Title: Protein content of the third instar larval brain in Drosophila melanogaster (tamas control line) [1-265 of 6098]

Brains were dissected from third instar fruit fly larvae of a control line in which the native tamas gene, encoding mitochondrial DNA polymerase POLγ, was replaced by a wild-type copy at the same locus. At this stage the larval central nervous system contains many dividing neural stem cells alongside differentiated neurons and glia.

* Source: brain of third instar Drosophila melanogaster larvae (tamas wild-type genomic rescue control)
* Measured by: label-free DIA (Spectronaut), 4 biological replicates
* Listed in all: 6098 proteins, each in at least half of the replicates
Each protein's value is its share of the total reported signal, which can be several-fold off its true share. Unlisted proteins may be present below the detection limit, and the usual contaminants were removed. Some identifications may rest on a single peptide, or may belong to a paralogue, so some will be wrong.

symbol	accession	protein name	share (%)
betaTub56D	Q24560	Tubulin beta-1 chain	2.1
eEF1alpha1	P08736	Elongation factor 1-alpha 1	2.1
His2A	P84051	Histone H2A	1.4
alphaTub84B/alphaTub84D	P06603	Tubulin alpha-1 chain	1.1
Hsc70-4	P11147	Heat shock 70 kDa protein cognate 4	1
Gapdh1	P07486	Glyceraldehyde-3-phosphate dehydrogenase 1	0.98
Hsp83	P02828	Heat shock protein 83	0.97
His2B	P02283	Histone H2B	0.97
alphaTub85E	P06604	Tubulin alpha-2 chain	0.95
Act57B	P53501	Actin-57B	0.93
RpS18	P41094	Small ribosomal subunit protein uS13	0.83
ATPsynbeta	Q05825	ATP synthase subunit beta, mitochondrial	0.8
fabp	Q9VGM2	Fatty acid binding protein, isoform B	0.75
Ald1	P07764	Fructose-bisphosphate aldolase	0.62
Hsp23	P02516	Heat shock protein 23	0.62
Cyp1	P25007	Peptidyl-prolyl cis-trans isomerase	0.61
RpS27A	P15357	Ubiquitin-ribosomal protein eS31 fusion protein	0.6
Hsp27	P02518	Heat shock protein 27	0.6
14-3-3epsilon	P92177	14-3-3 protein epsilon	0.6
RpL4	P09180	Large ribosomal subunit protein uL4	0.59
Act42A	P02572	Actin-42A	0.59
Eno	P15007	Enolase	0.58
Gapdh2	P07487	Glyceraldehyde-3-phosphate dehydrogenase 2	0.58
RpS28b	Q9W334	Small ribosomal subunit protein eS28	0.5
sesB	Q26365	ADP,ATP carrier protein	0.5
awd	P08879	Nucleoside diphosphate kinase	0.48
RpLP0	P19889	Large ribosomal subunit protein uL10	0.46
Df31	O16043	Anon1A4	0.39
eEF2	P13060	Eukaryotic translation elongation factor 2	0.38
14-3-3zeta	P29310	14-3-3 protein zeta	0.38
Mpcp2	Q0E8E8	Phosphate carrier protein, mitochondrial	0.36
cib	O97428	Ciboulot, isoform A	0.35
RpS4	P41042	Small ribosomal subunit protein eS4	0.35
Pdi	P54399	Protein disulfide-isomerase	0.34
RpL7	P32100	Large ribosomal subunit protein uL30	0.34
RpS9	P55935	Small ribosomal subunit protein uS4	0.34
RpS17	P17704	Small ribosomal subunit protein eS17	0.33
RpL10	O61231	Large ribosomal subunit protein uL16	0.33
tsr	P45594	Cofilin/actin-depolymerizing factor homolog	0.33
Prx2	Q9V3P0	Peroxiredoxin 2	0.32
eIF4A	Q02748	Eukaryotic initiation factor 4A	0.32
RpL7A	P46223	Large ribosomal subunit protein eL8	0.31
RpL12	Q9W1B9	60S ribosomal protein L12	0.31
Ran	Q9VZ23	GTP-binding nuclear protein Ran	0.3
blw	P35381	ATP synthase subunit alpha, mitochondrial	0.3
RpS3	Q06559	Small ribosomal subunit protein uS3	0.3
RpS29	Q9VH69	Small ribosomal subunit protein uS14	0.3
porin	Q94920	Voltage-dependent anion-selective channel	0.29
RpS25	P48588	Small ribosomal subunit protein eS25	0.29
Aladin	Q9W351	Aladin	0.28
Argk1	P48610	Arginine kinase 1	0.28
RpL14	P55841	Large ribosomal subunit protein eL14	0.26
Atpalpha	P13607	Sodium/potassium-transporting ATPase subunit alpha	0.26
Act88F	P83967	Actin, indirect flight muscle	0.26
cPges	Q9VH95	Cytosolic Prostaglandin E synthase	0.26
Ldh	Q95028	L-lactate dehydrogenase	0.26
RpLP1	P08570	Large ribosomal subunit protein P1	0.26
RpL13	P41126	Large ribosomal subunit protein eL13	0.25
Elys	Q9VWE6	Protein ELYS homolog	0.25
Calr	P29413	Calreticulin	0.24
RpS6	P29327	Small ribosomal subunit protein eS6	0.24
lost	Q9VN21	LD30155p	0.23
Pyk	O62619	Pyruvate kinase	0.23
Pglym78	Q9VAN7	Phosphoglycerate mutase	0.22
RpS15Ab	Q7KR04	Small ribosomal subunit protein uS8B	0.22
AnxB9	P22464	Annexin B9	0.22
RpL5	Q9W5R8	Large ribosomal subunit protein uL18	0.21
Hsp60A	O02649	Heat shock protein 60A	0.21
RpL22	P50887	Large ribosomal subunit protein eL22	0.2
RpL23	P48159	Large ribosomal subunit protein uL14	0.2
Cam	P62152	Calmodulin	0.2
ERp60	Q3YMU0	Protein disulfide-isomerase	0.2
RpS10b	Q9VWG3	Small ribosomal subunit protein eS10B	0.19
eEF1alpha2	P05303	Elongation factor 1-alpha 2	0.19
sta	P38979	Small ribosomal subunit protein uS2	0.19
Nlp	Q27415	Nucleoplasmin-like protein	0.19
RpL27A	P41092	Large ribosomal subunit protein uL15	0.19
Hsc70-3	P29844	Endoplasmic reticulum chaperone BiP	0.19
sqd	Q08473	RNA-binding protein squid	0.19
Rack1	O18640	Small ribosomal subunit protein RACK1	0.19
Chd64	Q9VZI1	Transgelin	0.18
fax	Q95RI5	Failed axon connections	0.18
pAbp	P21187	Polyadenylate-binding protein	0.18
E3	Q9VVL7	Dihydrolipoyl dehydrogenase	0.18
eEF5	Q9GU68	Eukaryotic translation initiation factor 5A	0.18
RpS30	Q9VDH8	40S ribosomal protein S30	0.18
Tpi	P29613	Triosephosphate isomerase	0.18
bic	Q7KM15	Transcription factor BTF3	0.18
RpLP2	P05389	Large ribosomal subunit protein P2	0.18
Fkbp12	P48375	Peptidyl-prolyl cis-trans isomerase Fkbp12	0.17
Vha68-2	Q27331	V-type proton ATPase catalytic subunit A isoform 2	0.17
Hrb98DE	P07909	Heterogeneous nuclear ribonucleoprotein A1	0.17
RpS3A	P55830	Small ribosomal subunit protein eS1	0.17
His4	P84040	Histone H4	0.17
Sod1	P61851	Superoxide dismutase [Cu-Zn]	0.17
nrv2	Q24048	Sodium/potassium-transporting ATPase subunit beta-2	0.16
RpL10Ab	Q9VTP4	Large ribosomal subunit protein uL1	0.16
Gp93	Q9VAY2	Heat shock protein 83	0.16
Gs2	P20478	Glutamine synthetase 2 cytoplasmic	0.16
eEF1beta	O96827	Probable elongation factor 1-beta	0.16
RpL24	Q9VJY6	Large ribosomal subunit protein eL24	0.16
Hel25E	Q27268	ATP-dependent RNA helicase WM6	0.16
CtBP	A0A0B4KFT4	C-terminal binding protein, isoform J	0.16
Mdh2	Q9VEB1	Malate dehydrogenase	0.16
RpS7	Q9VA91	Small ribosomal subunit protein eS7	0.16
RpL35A	Q9VNB9	60S ribosomal protein L35a	0.15
O-fut2	Q9W589	GDP-fucose protein O-fucosyltransferase 2	0.15
Pgk	Q01604	Phosphoglycerate kinase	0.15
RpS19a	P39018	Small ribosomal subunit protein eS19A	0.15
eEF1gamma	Q9NJH0	Elongation factor 1-gamma	0.15
RpS13	Q03334	Small ribosomal subunit protein uS15	0.15
Ubi-p5E5	R9PY16	Ubiquitin-like domain-containing protein	0.15
ATPsyngamma	O01666	ATP synthase subunit gamma, mitochondrial	0.15
Sps1	O18373	Inactive selenide, water dikinase-like protein	0.15
RpS11	Q0E9B6	Small ribosomal subunit protein uS17	0.14
Dmel\CG11267	Q9VU35	10 kDa heat shock protein, mitochondrial	0.14
RpS14a/RpS14b	C0HKA0	Small ribosomal subunit protein uS11A	0.14
CCT2	Q9W392	CCT-beta	0.14
betaTub97EF	Q8MST5	Tubulin beta chain	0.14
cg3225	Q9VR29	RNA helicase	0.14
Dmel\CG1943	Q9VI56	Microtubule-associated protein Jupiter	0.14
mts	P23696	Serine/threonine-protein phosphatase PP2A	0.14
Hrb27C	P48809	Heterogeneous nuclear ribonucleoprotein 27C	0.14
RpS2	P31009	Small ribosomal subunit protein uS5	0.14
Moe	P46150	Moesin/ezrin/radixin homolog 1	0.14
Syp	A0A0B4KGK8	Syncrip, isoform R	0.14
RpS15	Q7JZW2	40S ribosomal protein S15	0.14
ATPsynCF6	Q24407	ATP synthase-coupling factor 6, mitochondrial	0.13
Hrb87F	P48810	Heterogeneous nuclear ribonucleoprotein 87F	0.13
Cs1	Q9W401	Probable citrate synthase, mitochondrial	0.13
Hsp68	O97125	Heat shock protein 68	0.13
Rpn9	Q7KMP8	26S proteasome non-ATPase regulatory subunit 13	0.13
Ar1	M9PF61	Aldo-keto reductase 1B	0.13
Mtpalpha	Q9V397	Enoyl-CoA hydratase	0.13
Dmel\CG2852	Q9W227	Peptidyl-prolyl cis-trans isomerase	0.13
Glyp	Q9XTL9	Glycogen phosphorylase	0.13
RpL27	Q9VBN5	60S ribosomal protein L27	0.13
RpL39	O16130	Large ribosomal subunit protein eL39	0.13
Akap200	Q9VLL3	A-kinase anchor protein 200	0.13
Gdi	Q9VLB7	Rab GDP dissociation inhibitor	0.13
RpL21	Q9V9M7	60S ribosomal protein L21	0.12
scu	O18404	3-hydroxyacyl-CoA dehydrogenase type-2	0.12
RpL8	Q9V3G1	Large ribosomal subunit protein uL2	0.12
Ntf-2	Q9VRD6	NTF2-related export protein	0.12
Pp2A-29B	P36179	Serine/threonine-protein phosphatase PP2A 65 kDa regulatory subunit	0.12
Nrt	P23654	Neurotactin	0.12
RpL6	Q9V9W2	60S ribosomal protein L6	0.12
shi	X2JE15	Dynamin GTPase	0.12
Cyt-c-p	P84029	Cytochrome c-2	0.12
RpL19	P36241	Large ribosomal subunit protein eL19	0.12
CCT5	Q7KKI0	CCT-epsilon	0.12
Rm62	P19109	ATP-dependent RNA helicase p62	0.11
P5CDh1	Q9VNX4	Multifunctional fusion protein	0.11
Gabat	Q9VW68	(S)-3-amino-2-methylpropionate transaminase	0.11
Dmel\CG12171	Q9VNF3	RE01652p	0.11
Idh3a	Q9VWH4	Probable isocitrate dehydrogenase [NAD] subunit alpha, mitochondrial	0.11
RpL38	Q9W5N2	Large ribosomal subunit protein eL38	0.11
Idh	B7Z0E0	Isocitrate dehydrogenase	0.11
Nacalpha	Q94518	Nascent polypeptide-associated complex subunit alpha	0.11
PPO2	Q9V521	Phenoloxidase 2	0.11
CG15347-RB	F0JAP7	LP18071p	0.11
chic	P25843	Profilin	0.11
Got1	A1ZAA5	Aspartate transaminase	0.11
Droj2	Q9VFV9	DnaJ-like-2, isoform A	0.11
EndoGI	Q9V3V9	Endonuclease G inhibitor, isoform A	0.11
RpS8	Q8MLY8	Small ribosomal subunit protein eS8	0.11
TER94	Q7KN62	Transitional endoplasmic reticulum ATPase TER94	0.1
Tkt	Q9VHN7	transketolase	0.1
Jupiter	Q9I7K0	Microtubule-associated protein Jupiter	0.1
Shmt	B7Z0X1	Serine hydroxymethyltransferase	0.1
RpL31	Q9V597	Large ribosomal subunit protein eL31	0.1
ATPsynF	Q9W141	Putative ATP synthase subunit f, mitochondrial	0.1
eIF2gamma	Q24208	Eukaryotic translation initiation factor 2 subunit 3	0.1
CCT3	P48605	T-complex protein 1 subunit gamma	0.1
Mtpbeta	Q9W1H8	acetyl-CoA C-acyltransferase	0.1
CG17896	Q7KW39	Probable methylmalonate-semialdehyde/malonate-semialdehyde dehydrogenase [acylating], mitochondrial	0.099
Hsc70-5	P29845	Heat shock 70 kDa protein cognate 5	0.099
Fum1	Q8IRQ5	Fumarate hydratase	0.098
dUTPase	Q9V3I1	Deoxyuridine 5'-triphosphate nucleotidohydrolase	0.098
RpS16	Q9W237	Small ribosomal subunit protein uS9	0.098
B52	P26686	Serine-arginine protein 55	0.096
Tctp	Q9VGS2	Translationally-controlled tumor protein homolog	0.094
Uba2	Q7KUA4	SUMO-activating enzyme subunit	0.094
ND-ACP	Q94519	Acyl carrier protein, mitochondrial	0.094
Polr2B	P08266	DNA-directed RNA polymerase II subunit RPB2	0.093
RpL23A	Q9W0A8	FI01658p	0.093
ben	P35128	Ubiquitin-conjugating enzyme E2 N	0.092
RpS21	O76927	Small ribosomal subunit protein eS21	0.092
Vha55	P31409	V-type proton ATPase subunit B	0.092
Ugt303B1	Q9VCL4	IP12025p	0.092
Cse1	Q9XZU1	Exportin-2	0.092
Sgs8	P02842	Salivary glue protein Sgs-8	0.091
His2Av	P08985	Histone H2A.v	0.09
eIF3f1	Q9VN50	Eukaryotic translation initiation factor 3 subunit F-1	0.09
hoip	Q9U3Z7	NHP2-like protein 1 homolog	0.09
Tm1	P06754	Tropomyosin-1, isoforms 9A/A/B	0.089
Trx2	Q9V429	Thioredoxin-2	0.089
RpL28	Q9VZS5	Large ribosomal subunit protein eL28	0.089
nw	A1ZAU3	Narrow, isoform E	0.088
CaBP1	Q9V438	Protein disulfide-isomerase A6 homolog	0.088
RpL18A	P41093	Large ribosomal subunit protein eL20	0.088
ATPsynD	Q24251	ATP synthase subunit d, mitochondrial	0.088
Chc	P29742	Clathrin heavy chain	0.087
CG5364	Q76NQ0	Dolichyl-diphosphooligosaccharide--protein glycosyltransferase subunit 1	0.087
Mcad	Q9VSA3	Medium-chain specific acyl-CoA dehydrogenase, mitochondrial	0.085
CG9338	Q9VIH9	UPAR/Ly6 domain-containing protein CG9338	0.085
yps	Q95RE4	LD37574p	0.085
Rab11	O18335	Rab11	0.085
anon-WO0153538.36	Q9VAC1	Acetyl-CoA deacylase	0.085
NEST:bs08h12	Q8IPV8	Uncharacterized protein	0.084
ATPsynO	Q24439	ATP synthase subunit O, mitochondrial	0.084
Rpt1	Q7KMQ0	26S proteasome regulatory subunit 7	0.084
Svil	X2JAM4	Supervillin, isoform AE	0.083
Uch-L5	Q9XZ61	Ubiquitin carboxyl-terminal hydrolase	0.083
Cmpk	Q9VBI2	UMP-CMP kinase	0.083
eEF1delta	Q9VL18	Probable elongation factor 1-delta	0.083
UQCR-C2	Q9VV75	AT02348p	0.083
smt3	O97102	Small ubiquitin-related modifier	0.083
eIF4H1	Q7KUX7	Eukaryotic translation initiation factor 4H1, isoform C	0.083
Tudor-SN	Q9W0S7	Staphylococcal nuclease domain-containing protein 1	0.082
Aldh	Q9VLC5	Aldehyde dehydrogenase	0.082
alpha-Spec	P13395	Spectrin alpha chain	0.082
Gdh	P54385	Glutamate dehydrogenase, mitochondrial	0.082
Prosalpha6	P12881	Proteasome subunit alpha type-1	0.082
Uba1	A0A0B4KF46	Ubiquitin-activating enzyme E1	0.081
regucalcin	Q76NR6	Regucalcin, isoform D	0.081
Echs1	Q7JR58	Enoyl-CoA hydratase, short chain 1, isoform A	0.081
mAcon1	Q9VIE8	Aconitate hydratase, mitochondrial	0.08
nudC	Q9VVA6	Nuclear migration protein nudC	0.08
RpL11	P46222	Large ribosomal subunit protein uL5	0.079
RpL3	O16797	Large ribosomal subunit protein uL3	0.079
BEST:CK00496	Q9VRP2	Uncharacterized protein, isoform A	0.078
eIF3b	Q0E940	Eukaryotic translation initiation factor 3 subunit B	0.078
Galphao	P16378	G protein alpha o subunit	0.078
Pgd	P41572	6-phosphogluconate dehydrogenase, decarboxylating	0.077
His1	P02255	Histone H1	0.077
sun	Q9VXN2	Protein stunted	0.076
Nph	Q9VAC4	GEO09167p1	0.076
Rpt2	P48601	26S proteasome regulatory subunit 4	0.076
UQCR-C1	Q9VFF0	Mitochondrial-processing peptidase subunit beta	0.075
trol	M9NES6	Terribly reduced optic lobes, isoform AU	0.075
RpL9	P50882	Large ribosomal subunit protein uL6	0.074
HIP/HIP-R	C4NYP8	Hsc70-interacting protein 1	0.074
Ama	P15364	Protein amalgam	0.074
Sar1	Q9VD29	small monomeric GTPase	0.074
Hsc70Cb	Q9VUC1	Hsc70Cb, isoform A	0.074
Map205	P23226	205 kDa microtubule-associated protein	0.074
eIF2alpha	P41374	Eukaryotic translation initiation factor 2 subunit 1	0.074
Rbp1	Q02427	RNA-binding protein 1	0.074
hts	Q02645	Protein hu-li tai shao	0.074
Dmel\CG9135	Q9VMI5	CG9135 protein	0.073
Pfk	P52034	ATP-dependent 6-phosphofructokinase	0.073
Ar5	Q9VHX4	LD24679p	0.073
Dmel\CG10098	Q9VI64	LD30995p	0.073
Dmel\CG10527	Q9W2M4	Farnesoic acid O-methyl transferase domain-containing protein	0.072
Prosalpha7	Q9V5C6	Proteasome subunit alpha type-3	0.071
RpS20	P55828	Small ribosomal subunit protein uS10	0.071
Fas2	P34082	Fasciclin-2	0.071
Su(var)205	P05205	Heterochromatin protein 1	0.071
mod	P13469	DNA-binding protein modulo	0.07
mt:CoII	P00408	Cytochrome c oxidase subunit 2	0.07
lig	Q86S05	Protein lingerer	0.07
Vha26	P54611	V-type proton ATPase subunit E	0.07
CD98hc	A0A0B4KGE4	CD98 heavy chain, isoform G	0.07
CCT8	Q7K3J0	CCT-theta	0.069

Tubulins, actins, histones, chaperones and ribosomal proteins lead the list, as expected for a tissue with many proliferating cells.